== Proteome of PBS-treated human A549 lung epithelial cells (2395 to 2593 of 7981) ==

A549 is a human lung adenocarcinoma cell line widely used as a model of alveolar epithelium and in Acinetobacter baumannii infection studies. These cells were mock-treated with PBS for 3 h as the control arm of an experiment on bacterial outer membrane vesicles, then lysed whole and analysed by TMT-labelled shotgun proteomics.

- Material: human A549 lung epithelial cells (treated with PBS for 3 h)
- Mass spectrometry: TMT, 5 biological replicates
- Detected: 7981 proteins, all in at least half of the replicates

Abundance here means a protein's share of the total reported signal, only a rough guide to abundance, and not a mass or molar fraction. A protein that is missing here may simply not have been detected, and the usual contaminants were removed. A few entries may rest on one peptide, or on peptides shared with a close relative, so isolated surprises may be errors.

2395. RETSAT All-trans-retinol 13,14-reductase [Q6NUM9]: 120 ppm
2396. RPS26 Small ribosomal subunit protein eS26 [P62854]: 120 ppm
2397. PI4K2A Phosphatidylinositol 4-kinase type 2-alpha [Q9BTU6]: 120 ppm
2398. LIMS1 LIM and senescent cell antigen-like-containing domain protein 1 [P48059]: 120 ppm
2399. CCDC12 Coiled-coil domain-containing protein 12 [Q8WUD4]: 120 ppm
2400. STXBP2 Syntaxin-binding protein 2 [Q15833]: 120 ppm
2401. PFN2 Profilin-2 [P35080]: 120 ppm
2402. TRIO Triple functional domain protein [O75962]: 120 ppm
2403. ARIH1 E3 ubiquitin-protein ligase ARIH1 [Q9Y4X5]: 120 ppm
2404. PURA Transcriptional activator protein Pur-alpha [Q00577]: 120 ppm
2405. ANAPC7 Anaphase-promoting complex subunit 7 [Q9UJX3]: 120 ppm
2406. RPUSD2 Pseudouridylate synthase RPUSD2 [Q8IZ73]: 120 ppm
2407. POGZ Pogo transposable element with ZNF domain [Q7Z3K3]: 120 ppm
2408. POLR2G DNA-directed RNA polymerase II subunit RPB7 [P62487]: 120 ppm
2409. CBX3 Chromobox protein homolog 3 [Q13185]: 120 ppm
2410. NAA35 N-alpha-acetyltransferase 35, NatC auxiliary subunit [Q5VZE5]: 120 ppm
2411. WDR77 Methylosome protein WDR77 [Q9BQA1]: 120 ppm
2412. COPS6 COP9 signalosome complex subunit 6 [Q7L5N1]: 120 ppm
2413. WBP2 WW domain-binding protein 2 [Q969T9]: 120 ppm
2414. LSM4 U6 snRNA-associated Sm-like protein LSm4 [Q9Y4Z0]: 120 ppm
2415. MED4 Mediator of RNA polymerase II transcription subunit 4 [Q9NPJ6]: 120 ppm
2416. A8K8I4 [0.81156269235916]: 120 ppm
2417. HNRNPLL Heterogeneous nuclear ribonucleoprotein L-like [Q8WVV9]: 120 ppm
2418. SLC39A10 Zinc transporter ZIP10 [Q9ULF5]: 120 ppm
2419. HMGA1 High mobility group protein HMG-I/HMG-Y [P17096]: 120 ppm
2420. FMNL1 Formin-like protein 1 [O95466]: 120 ppm
2421. ZNF217 Zinc finger protein 217 [O75362]: 120 ppm
2422. JMJD6 Bifunctional arginine demethylase and lysyl-hydroxylase JMJD6 [Q6NYC1]: 120 ppm
2423. PLEK2 Pleckstrin-2 [Q9NYT0]: 120 ppm
2424. CBX4 E3 SUMO-protein ligase CBX4 [O00257]: 120 ppm
2425. VWA8 von Willebrand factor A domain-containing protein 8 [A3KMH1]: 120 ppm
2426. COQ9 Ubiquinone biosynthesis protein COQ9, mitochondrial [O75208]: 120 ppm
2427. CCDC43 Coiled-coil domain-containing protein 43 [Q96MW1]: 120 ppm
2428. BROX BRO1 domain-containing protein BROX [Q5VW32]: 120 ppm
2429. SYF2 Pre-mRNA-splicing factor SYF2 [O95926]: 120 ppm
2430. YKT6 Synaptobrevin homolog YKT6 [O15498]: 120 ppm
2431. SRA1 Steroid receptor RNA activator 1 [Q9HD15]: 120 ppm
2432. VAT1 Synaptic vesicle membrane protein VAT-1 homolog [Q99536]: 120 ppm
2433. A4D276 [0.943206328952405]: 120 ppm
2434. FNTA Protein farnesyltransferase/geranylgeranyltransferase type-1 subunit alpha [P49354]: 120 ppm
2435. PHLDB1 Pleckstrin homology-like domain family B member 1 [Q86UU1]: 120 ppm
2436. hsa:124801 [0.72100316586373]: 120 ppm
2437. WASH2P WAS protein family homolog 2 [Q6VEQ5]: 120 ppm
2438. AGL Glycogen debranching enzyme [P35573]: 120 ppm
2439. HDAC2 Histone deacetylase 2 [Q92769]: 120 ppm
2440. TASOR Protein TASOR [Q9UK61]: 120 ppm
2441. OXA1L Mitochondrial inner membrane protein OXA1L [Q15070]: 120 ppm
2442. SLX9 Ribosome biogenesis protein SLX9 homolog [Q9NSI2]: 120 ppm
2443. BUD31 Protein BUD31 homolog [P41223]: 120 ppm
2444. ROBO1 Roundabout homolog 1 [Q9Y6N7]: 120 ppm
2445. hsa:11266 [0.166500204666394]: 120 ppm
2446. LRSAM1 E3 ubiquitin-protein ligase LRSAM1 [Q6UWE0]: 120 ppm
2447. TP53I3 Quinone oxidoreductase PIG3 [Q53FA7]: 120 ppm
2448. MSRA Mitochondrial peptide methionine sulfoxide reductase [Q9UJ68]: 120 ppm
2449. ADA Adenosine deaminase [P00813]: 120 ppm
2450. DIP2B Disco-interacting protein 2 homolog B [Q9P265]: 120 ppm
2451. SRP14 Signal recognition particle 14 kDa protein [P37108]: 120 ppm
2452. ATG3 Ubiquitin-like-conjugating enzyme ATG3 [Q9NT62]: 120 ppm
2453. HSPA13 Heat shock 70 kDa protein 13 [P48723]: 120 ppm
2454. SPRYD4 SPRY domain-containing protein 4 [Q8WW59]: 120 ppm
2455. NDUFAF1 Complex I intermediate-associated protein 30, mitochondrial [Q9Y375]: 120 ppm
2456. RMDN3 Regulator of microtubule dynamics protein 3 [Q96TC7]: 120 ppm
2457. TYMP Thymidine phosphorylase [P19971]: 120 ppm
2458. VPS28 Vacuolar protein sorting-associated protein 28 homolog [Q9UK41]: 120 ppm
2459. CAV1 Caveolin-1 [Q03135]: 120 ppm
2460. IGBP1 Immunoglobulin-binding protein 1 [P78318]: 120 ppm
2461. NDUFA2 NADH dehydrogenase [ubiquinone] 1 alpha subcomplex subunit 2 [O43678]: 120 ppm
2462. CFAP36 Cilia- and flagella-associated protein 36 [Q96G28]: 120 ppm
2463. hsa:2548 [0.522412632206167]: 120 ppm
2464. B2R9G1 [0.129879016175493]: 120 ppm
2465. VIRMA Protein virilizer homolog [Q69YN4]: 120 ppm
2466. ARHGEF7 Rho guanine nucleotide exchange factor 7 [Q14155]: 120 ppm
2467. RALB Ras-related protein Ral-B [P11234]: 120 ppm
2468. CEBPB CCAAT/enhancer-binding protein beta [P17676]: 120 ppm
2469. hsa:25917 [0.453897562480716]: 120 ppm
2470. LGALS8 Galectin-8 [O00214]: 120 ppm
2471. CUL5 Cullin-5 [Q93034]: 120 ppm
2472. NFYC Nuclear transcription factor Y subunit gamma [Q13952]: 120 ppm
2473. BANF1 Barrier-to-autointegration factor [O75531]: 120 ppm
2474. SPTLC1 Serine palmitoyltransferase 1 [O15269]: 120 ppm
2475. PCID2 PCI domain-containing protein 2 [Q5JVF3]: 120 ppm
2476. VPS29 Vacuolar protein sorting-associated protein 29 [Q9UBQ0]: 120 ppm
2477. SMAD4 Mothers against decapentaplegic homolog 4 [Q13485]: 120 ppm
2478. OTULIN Ubiquitin thioesterase otulin [Q96BN8]: 120 ppm
2479. KCTD15 BTB/POZ domain-containing protein KCTD15 [Q96SI1]: 120 ppm
2480. MOCS2 Molybdopterin synthase catalytic subunit [O96007]: 120 ppm
2481. NR3C1 Glucocorticoid receptor [P04150]: 120 ppm
2482. CPSF4 Cleavage and polyadenylation specificity factor subunit 4 [O95639]: 120 ppm
2483. KDM5C Lysine-specific demethylase 5C [P41229]: 120 ppm
2484. WASHC4 WASH complex subunit 4 [Q2M389]: 120 ppm
2485. RAB18 Ras-related protein Rab-18 [Q9NP72]: 110 ppm
2486. CEP131 Centrosomal protein of 131 kDa [Q9UPN4]: 110 ppm
2487. RFC5 Replication factor C subunit 5 [P40937]: 110 ppm
2488. ATAD1 Outer mitochondrial transmembrane helix translocase [Q8NBU5]: 110 ppm
2489. EIF1AD Probable RNA-binding protein EIF1AD [Q8N9N8]: 110 ppm
2490. RRP36 Ribosomal RNA processing protein 36 homolog [Q96EU6]: 110 ppm
2491. PPP3CA Protein phosphatase 3 catalytic subunit alpha [Q08209]: 110 ppm
2492. DIS3L2 DIS3-like exonuclease 2 [Q8IYB7]: 110 ppm
2493. LAMA5 Laminin subunit alpha-5 [O15230]: 110 ppm
2494. SMARCAD1 SWI/SNF-related matrix-associated actin-dependent regulator of chromatin subfamily A containing DEAD/H box 1 [Q9H4L7]: 110 ppm
2495. SH3BGRL Adapter SH3BGRL [O75368]: 110 ppm
2496. RILPL1 RILP-like protein 1 [Q5EBL4]: 110 ppm
2497. A3EXK9 [0.362357374918778]: 110 ppm
2498. RPA3 Replication protein A 14 kDa subunit [P35244]: 110 ppm
2499. TMED2 Transmembrane emp24 domain-containing protein 2 [Q15363]: 110 ppm
2500. WDR74 WD repeat-containing protein 74 [Q6RFH5]: 110 ppm
2501. GIPC1 PDZ domain-containing protein GIPC1 [O14908]: 110 ppm
2502. A2RUD3 [0.668761449845462]: 110 ppm
2503. WAC WW domain-containing adapter protein with coiled-coil [Q9BTA9]: 110 ppm
2504. MRPS6 Small ribosomal subunit protein bS6m [P82932]: 110 ppm
2505. AP3M1 AP-3 complex subunit mu-1 [Q9Y2T2]: 110 ppm
2506. EARS2 Nondiscriminating glutamyl-tRNA synthetase EARS2, mitochondrial [Q5JPH6]: 110 ppm
2507. F5H5E2 [0.555455211845771]: 110 ppm
2508. PRKAA1 5'-AMP-activated protein kinase catalytic subunit alpha-1 [Q13131]: 110 ppm
2509. PCLAF PCNA-associated factor [Q15004]: 110 ppm
2510. THOC1 THO complex subunit 1 [Q96FV9]: 110 ppm
2511. LAS1L Ribosomal biogenesis protein LAS1L [Q9Y4W2]: 110 ppm
2512. ZNF598 E3 ubiquitin-protein ligase ZNF598 [Q86UK7]: 110 ppm
2513. ARF4 ADP-ribosylation factor 4 [P18085]: 110 ppm
2514. A8K3P1 [0.612689497062616]: 110 ppm
2515. RIDA 2-iminobutanoate/2-iminopropanoate deaminase [P52758]: 110 ppm
2516. EEF1E1 Eukaryotic translation elongation factor 1 epsilon-1 [O43324]: 110 ppm
2517. HAUS7 HAUS augmin-like complex subunit 7 [Q99871]: 110 ppm
2518. CISD2 CDGSH iron-sulfur domain-containing protein 2 [Q8N5K1]: 110 ppm
2519. CHUK Inhibitor of nuclear factor kappa-B kinase subunit alpha [O15111]: 110 ppm
2520. DCAF8 DDB1- and CUL4-associated factor 8 [Q5TAQ9]: 110 ppm
2521. GTPBP10 GTP-binding protein 10 [A4D1E9]: 110 ppm
2522. DLGAP4 Disks large-associated protein 4 [Q9Y2H0]: 110 ppm
2523. PNPO Pyridoxine-5'-phosphate oxidase [Q9NVS9]: 110 ppm
2524. MSTO1 Protein misato homolog 1 [Q9BUK6]: 110 ppm
2525. KIN DNA/RNA-binding protein KIN17 [O60870]: 110 ppm
2526. USP24 Ubiquitin carboxyl-terminal hydrolase 24 [Q9UPU5]: 110 ppm
2527. STAU2 Double-stranded RNA-binding protein Staufen homolog 2 [Q9NUL3]: 110 ppm
2528. SF3B6 Splicing factor 3B subunit 6 [Q9Y3B4]: 110 ppm
2529. HEBP2 Heme-binding protein 2 [Q9Y5Z4]: 110 ppm
2530. AP1M1 AP-1 complex subunit mu-1 [Q9BXS5]: 110 ppm
2531. PACSIN3 Protein kinase C and casein kinase substrate in neurons protein 3 [Q9UKS6]: 110 ppm
2532. UBE2H Ubiquitin-conjugating enzyme E2 H [P62256]: 110 ppm
2533. COA6 Cytochrome c oxidase assembly factor 6 homolog [Q5JTJ3]: 110 ppm
2534. ERRFI1 ERBB receptor feedback inhibitor 1 [Q9UJM3]: 110 ppm
2535. CASC3 Protein CASC3 [O15234]: 110 ppm
2536. MRPL4 Large ribosomal subunit protein uL4m [Q9BYD3]: 110 ppm
2537. RBM42 RNA-binding protein 42 [Q9BTD8]: 110 ppm
2538. CRYZL1 Quinone oxidoreductase-like protein 1 [O95825]: 110 ppm
2539. CIP2A Protein CIP2A [Q8TCG1]: 110 ppm
2540. MORF4L2 Mortality factor 4-like protein 2 [Q15014]: 110 ppm
2541. UAP1 UDP-N-acetylhexosamine pyrophosphorylase [Q16222]: 110 ppm
2542. PARVA Alpha-parvin [Q9NVD7]: 110 ppm
2543. SNRPG Small nuclear ribonucleoprotein G [P62308]: 110 ppm
2544. ANO6 Anoctamin-6 [Q4KMQ2]: 110 ppm
2545. PRDX4 Peroxiredoxin-4 [Q13162]: 110 ppm
2546. HMCES Abasic site processing protein HMCES [Q96FZ2]: 110 ppm
2547. MRPL50 Large ribosomal subunit protein mL50 [Q8N5N7]: 110 ppm
2548. EMC2 ER membrane protein complex subunit 2 [Q15006]: 110 ppm
2549. GCSH Glycine cleavage system H protein, mitochondrial [P23434]: 110 ppm
2550. TRIP13 Pachytene checkpoint protein 2 homolog [Q15645]: 110 ppm
2551. RBM20 RNA-binding protein 20 [Q5T481]: 110 ppm
2552. BLMH Bleomycin hydrolase [Q13867]: 110 ppm
2553. SEH1L Nucleoporin SEH1 [Q96EE3]: 110 ppm
2554. MGME1 Mitochondrial genome maintenance exonuclease 1 [Q9BQP7]: 110 ppm
2555. NCOA7 Nuclear receptor coactivator 7 [Q8NI08]: 110 ppm
2556. TAF10 Transcription initiation factor TFIID subunit 10 [Q12962]: 110 ppm
2557. MIX23 Protein MIX23 [Q4VC31]: 110 ppm
2558. DIMT1 Dimethyladenosine transferase [Q9UNQ2]: 110 ppm
2559. GMFB Glia maturation factor beta [P60983]: 110 ppm
2560. NOA1 Nitric oxide-associated protein 1 [Q8NC60]: 110 ppm
2561. NECAP2 Adaptin ear-binding coat-associated protein 2 [Q9NVZ3]: 110 ppm
2562. WASHC5 WASH complex subunit 5 [Q12768]: 110 ppm
2563. MAP3K20 Mitogen-activated protein kinase kinase kinase 20 [Q9NYL2]: 110 ppm
2564. RPRD1A Regulation of nuclear pre-mRNA domain-containing protein 1A [Q96P16]: 110 ppm
2565. MRPS15 Small ribosomal subunit protein uS15m [P82914]: 110 ppm
2566. PAK1IP1 p21-activated protein kinase-interacting protein 1 [Q9NWT1]: 110 ppm
2567. HNRNPH2 Heterogeneous nuclear ribonucleoprotein H2 [P55795]: 110 ppm
2568. GALK2 N-acetylgalactosamine kinase [Q01415]: 110 ppm
2569. RABGEF1 Rab5 GDP/GTP exchange factor [Q9UJ41]: 110 ppm
2570. H2BC18 Histone H2B type 2-F [Q5QNW6]: 110 ppm
2571. LYN Tyrosine-protein kinase Lyn [P07948]: 110 ppm
2572. PTPN6 Tyrosine-protein phosphatase non-receptor type 6 [P29350]: 110 ppm
2573. EXOSC9 Exosome complex component RRP45 [Q06265]: 110 ppm
2574. OAS3 2'-5'-oligoadenylate synthase 3 [Q9Y6K5]: 110 ppm
2575. LRRC20 Leucine-rich repeat-containing protein 20 [Q8TCA0]: 110 ppm
2576. ZC3H7B Zinc finger CCCH domain-containing protein 7B [Q9UGR2]: 110 ppm
2577. hsa:9989 [0.82161747469366]: 110 ppm
2578. COG4 Conserved oligomeric Golgi complex subunit 4 [Q9H9E3]: 110 ppm
2579. D3DV55 [0.702557204271252]: 110 ppm
2580. LBR Delta(14)-sterol reductase LBR [Q14739]: 110 ppm
2581. BCL10 B-cell lymphoma/leukemia 10 [O95999]: 110 ppm
2582. DNAJC11 DnaJ homolog subfamily C member 11 [Q9NVH1]: 110 ppm
2583. CENPH Centromere protein H [Q9H3R5]: 110 ppm
2584. EPB41L5 Band 4.1-like protein 5 [Q9HCM4]: 110 ppm
2585. CLGN Calmegin [O14967]: 110 ppm
2586. GPRIN1 G protein-regulated inducer of neurite outgrowth 1 [Q7Z2K8]: 110 ppm
2587. DDT D-dopachrome decarboxylase [P30046]: 110 ppm
2588. CDC27 Cell division cycle protein 27 homolog [P30260]: 110 ppm
2589. TPD52L1 Tumor protein D53 [Q16890]: 110 ppm
2590. XIAP E3 ubiquitin-protein ligase XIAP [P98170]: 110 ppm
2591. PNISR Arginine/serine-rich protein PNISR [Q8TF01]: 110 ppm
2592. RTF2 Replication termination factor 2 [Q9BY42]: 110 ppm
2593. hsa:51429 [0.826806485911749]: 110 ppm